# BP1091 (Probable two-component response regulator), Bordetella pertussis [Q7VZ46]

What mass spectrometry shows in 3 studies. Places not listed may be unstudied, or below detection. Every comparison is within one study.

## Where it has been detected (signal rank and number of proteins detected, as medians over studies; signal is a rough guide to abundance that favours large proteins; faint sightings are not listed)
  cultured cells | #960 of 1900 (2 studies, 940 to 970)

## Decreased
  Bordetella pertussis Tohama I cultured in Steiner-Scholte medium; hfq deletion vs wild type, both in iron-depleted medium: 2.5-fold (n=4)
  Bordetella pertussis Tohama I cultured in Steiner-Scholte medium; iron-depleted vs iron-replete medium, hfq mutant: 1.9-fold (n=4)